== TG 14:0_14:0_16:0 ==

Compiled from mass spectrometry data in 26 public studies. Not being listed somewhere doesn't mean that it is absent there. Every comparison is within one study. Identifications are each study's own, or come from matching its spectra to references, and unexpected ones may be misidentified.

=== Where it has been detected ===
left ventricle (Homo sapiens); 2 studies
MIA PaCa-2 cells (Homo sapiens); 2 studies
lung (Mus musculus); 2 studies
right ventricle (Ovis aries); 2 studies
17CM98 cells (Canis lupus familiaris); 1 study
Abram cells (Canis lupus familiaris); 1 study
Angus cells (Canis lupus familiaris); 1 study
Bliley cells (Canis lupus familiaris); 1 study
C2 cells (Canis lupus familiaris); 1 study
CML10C2 cells (Canis lupus familiaris); 1 study
CML6M cells (Canis lupus familiaris); 1 study
CMT12 cells (Canis lupus familiaris); 1 study
CMT27 cells (Canis lupus familiaris); 1 study
CTAC cells (Canis lupus familiaris); 1 study
Cindy-HSA cells (Canis lupus familiaris); 1 study
D17 cells (Canis lupus familiaris); 1 study
DH82 cells (Canis lupus familiaris); 1 study
Den-HSA cells (Canis lupus familiaris); 1 study
Gracie cells (Canis lupus familiaris); 1 study
HMPOS cells (Canis lupus familiaris); 1 study
Jones cells (Canis lupus familiaris); 1 study
Kinsey cells (Canis lupus familiaris); 1 study
McKinley cells (Canis lupus familiaris); 1 study
Moresco cells (Canis lupus familiaris); 1 study
Nike cells (Canis lupus familiaris); 1 study
OS24 cells (Canis lupus familiaris); 1 study
OSA8 cells (Canis lupus familiaris); 1 study
PARKS cells (Canis lupus familiaris); 1 study
SB cells (Canis lupus familiaris); 1 study
STSA-1 cells (Canis lupus familiaris); 1 study
Tyler1 cells (Canis lupus familiaris); 1 study
Tyler2 cells (Canis lupus familiaris); 1 study
Yamane cells (Canis lupus familiaris); 1 study
head (Drosophila melanogaster); 1 study
HEK293 cells (Homo sapiens); 1 study
bone (Homo sapiens); 1 study
superior frontal grey matter (Homo sapiens); 1 study
superior frontal white matter (Homo sapiens); 1 study
superior parietal grey matter (Homo sapiens); 1 study
superior parietal white matter (Homo sapiens); 1 study
A375 cells (Homo sapiens); 1 study
HCT116 spheroids (Homo sapiens); 1 study
HT-29 spheroids (Homo sapiens); 1 study
blood plasma (Homo sapiens); 1 study
PANC-1 cells (Homo sapiens); 1 study
Hep3B cells (Homo sapiens); 1 study
white adipose tissue (Homo sapiens); 1 study
brain (Mesocricetus auratus); 1 study
adrenal gland (Mus musculus); 1 study
brown adipose tissue (Mus musculus); 1 study
ear skin (Mus musculus); 1 study
kidney (Mus musculus); 1 study
skeletal muscle (Mus musculus); 1 study
white adipose tissue (Mus musculus); 1 study
lung (Mus musculus with Mycobacterium tuberculosis); 1 study
adipose tissue (Mus musculus); 1 study
liver (Mus musculus); 1 study
inguinal adipose tissue (Mus musculus); 1 study
perigonadal adipose tissue (Mus musculus); 1 study
bone marrow myeloid cells (Mus musculus); 1 study
CD8+ T cells (Mus musculus); 1 study
perigonadal white adipose tissue (Mus musculus); 1 study
blood plasma (Rattus norvegicus); 1 study

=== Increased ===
blood plasma of B16F10 melanoma-bearing C57BL/6 mice; low vs high oleic acid diet, both with vehicle: 28-fold (n=6)
blood plasma of rats fed a high-fat diet; after meal vs before meal, high-fat diet: 2.7-fold (n=10)
blood plasma of rats fed a high-fat diet vs blood plasma of rats fed a low-fat control diet; high-fat diet vs low-fat control diet, after meal: 2.3-fold (n=10)
activated OT-I CD8+ T cells from mice expanded in culture; phosphoethanolamine (1 day) vs control medium: 2.2-fold (n=5)
activated OT-I CD8+ T cells from mice expanded in culture; phosphoethanolamine (3 days) vs control medium: 1.6-fold (n=5)
right ventricle heart tissue of near-term fetal and newborn sheep; newborn (day of birth) vs near-term fetus (gestational day 142): 3.6-fold (n=7)

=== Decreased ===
liver of female fetuses of C57BL/6JRj mice at gestation day 17; maternal LPS (12 h) vs vehicle: 1.6-fold (n=8)